== Zasp52 PDZ and LIM domain protein Zasp, Drosophila melanogaster ==

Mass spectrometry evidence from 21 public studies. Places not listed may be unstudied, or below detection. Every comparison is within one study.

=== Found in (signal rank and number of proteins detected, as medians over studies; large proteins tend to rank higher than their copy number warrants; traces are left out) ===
- female reproductive tract [#43 of 1700 (1 study)]
- flight muscle [#78 of 2200 (1 study)]
- whole body [#110 of 2500 (4 studies, 44 to 330)]
- head [#230 of 4600 (4 studies, 86 to 480)]
- prepupa [#380 of 6900 (1 study)]
- larva [#370 of 5100 (2 studies, 150 to 600)]
- male accessory gland [#540 of 1500 (1 study)]
- midgut [#780 of 1900 (2 studies, 470 to 1100)]
- S2R+ cells [#1400 of 4200 (1 study)]
- testis [#1800 of 5700 (1 study)]

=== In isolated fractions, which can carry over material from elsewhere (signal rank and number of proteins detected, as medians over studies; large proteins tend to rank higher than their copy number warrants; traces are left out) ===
- L2-4 cells, cytoplasm [#860 of 3300 (1 study)]
- L2-4 cells, soluble nuclear extract [#920 of 3800 (1 study)]
- L2-4 cells, membranes [#990 of 3900 (1 study)]
- L2-4 cells, final pellet [#960 of 3300 (1 study)]
- L2-4 cells, chromatin [#980 of 3400 (1 study)]

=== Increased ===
- dissected guts of adult male Drosophila melanogaster; P. entomophila infection (16 h) vs uninfected: 1.7-fold (n=5)
- dissected guts of adult female Drosophila melanogaster; P. entomophila infection (16 h) vs uninfected: 2.4-fold (n=5)
- midguts of w1118 Drosophila melanogaster animals; 0 h RPF vs -4 h RPF: 1.8-fold (n=4)

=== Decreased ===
- indirect flight muscles of adult Drosophila melanogaster; salm knockdown vs wild type: 2.7-fold (n=2)

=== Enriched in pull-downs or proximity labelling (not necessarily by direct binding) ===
- NeutrAvidin pull-downs of biotinylated proteins from fat body of Drosophila melanogaster larvae 6 h after wing imaginal disc ablation; cytosolic V5-TurboID vs lacZ without TurboID: quantified only in cytosolic V5-TurboID (n=3)
- NeutrAvidin pull-downs of biotinylated proteins from fat body of non-ablated Drosophila melanogaster larvae, sampled at the 0 h time point; cytosolic V5-TurboID vs lacZ without TurboID: quantified only in cytosolic V5-TurboID (n=3)
- oligo-dT polyA+ RNA pull-downs from Drosophila S2 cells; UV crosslinked vs non-crosslinked: 4.9-fold (n=3)
- streptavidin pull-downs of biotinylated proteins from Drosophila S2 cells; dSTING-MiniTurbo pull-down vs EGFP control: 7.2-fold (n=6)

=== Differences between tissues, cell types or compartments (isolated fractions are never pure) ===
- Drosophila melanogaster; jump muscle vs flight muscle: 1.5-fold higher (n=2)